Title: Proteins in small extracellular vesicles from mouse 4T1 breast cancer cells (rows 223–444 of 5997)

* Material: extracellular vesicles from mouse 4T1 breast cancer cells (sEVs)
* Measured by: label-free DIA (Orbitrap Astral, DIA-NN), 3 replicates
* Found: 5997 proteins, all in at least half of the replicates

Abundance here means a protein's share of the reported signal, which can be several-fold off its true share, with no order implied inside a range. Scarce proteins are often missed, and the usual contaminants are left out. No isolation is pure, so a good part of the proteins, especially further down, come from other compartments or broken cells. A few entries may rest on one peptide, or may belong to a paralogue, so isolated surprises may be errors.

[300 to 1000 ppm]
* Aars1 [known location: cytoplasm and nucleus]
* Abi1 [known location: cytoplasm and nucleus]
* Acly [known location: cytoplasm and cytosol]
* Acot7 [known location: cytoplasm and cytosol]
* Acsl4 [known location: mitochondrion and peroxisome]
* Adgrl2 [known location: postsynaptic cell membrane]
* Agrn [known location: synapse and cell membrane]
* Akr1c6
* Alpl [known location: cell membrane and extracellular vesicle membrane]
* Ankh [known location: cell membrane]
* Ano6 [known location: cell membrane]
* Anxa7
* Arf4 [known location: Golgi and membrane]
* Arf6 [known location: cytoplasm and cytosol]
* Arl8b [known location: late endosome membrane and lysosome]
* Asns
* Atic [known location: cytoplasm and cytosol]
* Atp2b1 [known location: cell membrane and basolateral cell membrane]
* Baiap2 [known location: cytoplasm and membrane]
* Bst1 [known location: cell membrane]
* Bst2 [known location: Golgi and cell membrane]
* C3 [known location: secreted and cell surface]
* Cad [known location: cytoplasm and nucleus]
* Calm1 [known location: cytoplasm and cytoskeleton]
* Cct5 [known location: cytoplasm and cytoskeleton]
* Cd2ap [known location: cytoplasm and cytoskeleton]
* Cdcp1 [known location: cell membrane]
* Chmp2a [known location: late endosome membrane and cytoplasm]
* Chmp5 [known location: cytoplasm and cytosol]
* Cldn7 [known location: cell membrane and basolateral cell membrane]
* Cldnd1 [known location: cell junction and tight junction]
* Col18a1 [known location: secreted and extracellular space]
* Cpne3 [known location: nucleus and cytoplasm]
* Cpne8
* Csad
* Csnk1g3 [known location: cytoplasm]
* Cyfip1 [known location: cytoplasm and perinuclear region]
* Dag1 [known location: secreted and extracellular space]
* Ddx39a [known location: nucleus and cytoplasm]
* Dip2b [known location: cell projection and dendrite]
* Dlg1 [known location: cell membrane and basolateral cell membrane]
* Dnaja1 [known location: membrane and cytoplasm]
* Dock9 [known location: endomembrane system]
* Dpysl2 [known location: cytoplasm and cytosol]
* Dstn
* Dync1h1 [known location: cytoplasm and cytoskeleton]
* Eef1d [known location: nucleus]
* Eef1g
* Eif3a [known location: cytoplasm and cytoskeleton]
* Eif3c [known location: cytoplasm]
* Eif4a1 [known location: cytoplasm and perinuclear region]
* Eif5a [known location: cytoplasm and nucleus]
* Ephb2 [known location: cell membrane and cell projection]
* Esd [known location: cytoplasm and cytoplasmic vesicle]
* Ezr [known location: apical cell membrane and cell projection]
* Fbln2 [known location: secreted and extracellular space]
* Fermt1 [known location: cytoplasm and cytoskeleton]
* Fkbp1a [known location: cytoplasm and cytosol]
* Flot1 [known location: cell membrane and endosome]
* Fscn1 [known location: cytoplasm and cytosol]
* Gabarapl2 [known location: cytoplasmic vesicle and autophagosome]
* Gdi2 [known location: cytoplasm and membrane]
* Gja1 [known location: cell membrane and cell junction]
* Gnl1
* Golga7 [known location: Golgi]
* H2-D1 [known location: membrane]
* H2-L [known location: membrane]
* Hdac1 [known location: nucleus]
* Hint1 [known location: cytoplasm and nucleus]
* Hnrnpk [known location: cytoplasm and nucleus]
* Hnrnpu [known location: nucleus and chromosome]
* Hsp90b1 [known location: endoplasmic reticulum and sarcoplasmic reticulum lumen]
* Hspa1b [known location: cytoplasm and cytoskeleton]
* Iars1 [known location: cytoplasm and cytosol]
* Igsf3 [known location: membrane]
* Iqgap1 [known location: cell membrane and nucleus]
* Ist1 [known location: cytoplasmic vesicle and cytoplasm]
* Itga2b [known location: membrane]
* Itga5 [known location: cell membrane and cell junction]
* Itga8 [known location: membrane and cell membrane]
* Itgb6 [known location: cell membrane and cell junction]
* Kirrel1 [known location: cell membrane]
* Krt18 [known location: nucleus and cytoplasm]
* Lama5 [known location: secreted and extracellular space]
* Lamb1 [known location: secreted and extracellular space]
* Lamc1 [known location: secreted and extracellular space]
* Lcp1 [known location: cytoplasm and cytoskeleton]
* Lhfpl6 [known location: membrane]
* Lims1 [known location: cell junction and focal adhesion]
* Lin7c [known location: cell membrane and basolateral cell membrane]
* Lrp1b [known location: membrane]
* Macroh2a1 [known location: nucleus and chromosome]
* Map4k4 [known location: cytoplasm]
* Marcksl1 [known location: cytoplasm and cytoskeleton]
* Mdh1 [known location: cytoplasm and cytosol]
* Mink1 [known location: cytoplasm and postsynaptic density]
* Mmp9 [known location: secreted and extracellular space]
* Mob1b [known location: cytoplasm and nucleus]
* Msln [known location: cell membrane and Golgi]
* Mtap [known location: cytoplasm and nucleus]
* Myh9 [known location: cytoplasm and cytoskeleton]
* Myl6
* Myo1c [known location: cytoplasm and nucleus]
* Myof [known location: cell membrane and nucleus]
* Nckap1 [known location: cell membrane and cell projection]
* Ncl [known location: nucleus and nucleolus]
* Ncstn [known location: membrane and cytoplasmic vesicle membrane]
* Nme2 [known location: cytoplasm and cell projection]
* Npm1 [known location: nucleus and nucleolus]
* Nras [known location: cell membrane and Golgi]
* Nrp2 [known location: membrane]
* Otub1 [known location: cytoplasm]
* Pa2g4 [known location: cytoplasm and nucleus]
* Pacsin2 [known location: cytoplasm and cytoskeleton]
* Pcbp1 [known location: nucleus and cytoplasm]
* Pebp1 [known location: cytoplasm]
* Pgk1 [known location: cytoplasm and cytosol]
* Pkp3 [known location: nucleus and cell junction]
* Plau [known location: secreted]
* Plekhb2 [known location: recycling endosome membrane]
* Plxnb2 [known location: cell membrane]
* Pol
* Ppa1 [known location: cytoplasm]
* Ppp2ca [known location: cytoplasm and nucleus]
* Ppp2r1a [known location: cytoplasm and nucleus]
* Prdx2 [known location: cytoplasm]
* Prdx6 [known location: cytoplasm and lysosome]
* Prmt1 [known location: nucleus and nucleoplasm]
* Prpf19 [known location: nucleus and nucleoplasm]
* Psat1
* Psma2 [known location: cytoplasm and nucleus]
* Psma4 [known location: cytoplasm and nucleus]
* Psma5 [known location: cytoplasm and nucleus]
* Psma6 [known location: cytoplasm and nucleus]
* Psma7 [known location: cytoplasm and nucleus]
* Psmb1 [known location: cytoplasm and nucleus]
* Psmb6 [known location: cytoplasm and nucleus]
* Psmb7 [known location: cytoplasm and nucleus]
* Psmc1 [known location: cytoplasm and nucleus]
* Psmc2 [known location: cytoplasm]
* Psmc3 [known location: cytoplasm and nucleus]
* Psmd11
* Psmd13
* Psmd14
* Psmd2
* Psmd6
* Ptpra [known location: cell membrane and cell junction]
* Rab10 [known location: cytoplasmic vesicle membrane and Golgi]
* Rab11b [known location: recycling endosome membrane and cytoplasmic vesicle]
* Rab14 [known location: recycling endosome and early endosome membrane]
* Rab1b [known location: cytoplasm and membrane]
* Rab2a [known location: endoplasmic reticulum and melanosome]
* Rab31 [known location: early endosome and Golgi]
* Rab5a [known location: cell membrane and early endosome membrane]
* Ralb [known location: cell membrane and midbody]
* Rcc2 [known location: nucleus and nucleolus]
* Rpl10 [known location: cytoplasm]
* Rpl18a [known location: cytoplasm]
* Rpl23 [known location: cytoplasm]
* Rpl23a [known location: cytoplasm and nucleus]
* Rpl27 [known location: cytoplasm and cytosol]
* Rpl28 [known location: cytoplasm]
* Rpl29 [known location: cytoplasm]
* Rpl30 [known location: cytoplasm]
* Rpl31 [known location: cytoplasm]
* Rpl32 [known location: cytoplasm]
* Rpl36 [known location: cytoplasm and cytosol]
* Rpl37a [known location: cytoplasm]
* Rpl5 [known location: cytoplasm and nucleus]
* Rpl8 [known location: cytoplasm]
* Rps10 [known location: cytoplasm and nucleus]
* Rps11 [known location: cytoplasm and nucleus]
* Rps12 [known location: nucleus and nucleolus]
* Rps15 [known location: cytoplasm]
* Rps17 [known location: cytoplasm and nucleus]
* Rps27 [known location: cytoplasm and nucleus]
* Rps28 [known location: cytoplasm and cytosol]
* Rras2 [known location: cell membrane and Golgi]
* Ruvbl1 [known location: nucleus and nucleoplasm]
* Ruvbl2 [known location: nucleus and nucleoplasm]
* S100a10
* S100a11 [known location: cytoplasm and nucleus]
* S100a4 [known location: secreted and nucleus]
* Sdc4 [known location: membrane and secreted]
* Slc12a2 [known location: basolateral cell membrane]
* Slc1a4 [known location: membrane and melanosome]
* Slc5a3 [known location: apical cell membrane and basolateral cell membrane]
* Slc7a5 [known location: apical cell membrane and cell membrane]
* Slco2a1 [known location: cell membrane and basal cell membrane]
* Smurf2 [known location: nucleus and cytoplasm]
* Snf8 [known location: cytoplasm and endosome membrane]
* Snrpb [known location: cytoplasm and cytosol]
* Src [known location: cell membrane and mitochondrion]
* Srm
* Srsf3 [known location: nucleus and cytoplasm]
* Srsf7 [known location: nucleus and cytoplasm]
* St13 [known location: cytoplasm]
* Stip1 [known location: cytoplasm and nucleus]
* Stx4 [known location: cell membrane and cell projection]
* Tacstd2 [known location: membrane]
* Tagln2
* Tinagl1 [known location: secreted]
* Tm4sf1 [known location: membrane]
* Tmem79 [known location: lysosome and Golgi]
* Tom1l1 [known location: Golgi and endosome membrane]
* Tpp2 [known location: cytoplasm and nucleus]
* Ttyh2 [known location: cell membrane]
* Tubb4b [known location: cytoplasm and cytoskeleton]
* Uba1 [known location: cytoplasm and mitochondrion]
* Ube2v1 [known location: nucleus]
* Vars1
* Vim [known location: cytoplasm and cytoskeleton]
* Vps36 [known location: cytoplasm and endosome]
* Vps4a [known location: late endosome membrane and midbody]
* Wdr1 [known location: cytoplasm and cytoskeleton]
* Wwp2 [known location: nucleus]
* Yes1 [known location: cell membrane and cytoplasm]
* Ywhab [known location: cytoplasm and melanosome]
* Ywhae [known location: nucleus and cytoplasm]
* Ywhag [known location: cytoplasm and cytosol]
* Ywhah [known location: cytoplasm]
* Ywhaq [known location: cytoplasm]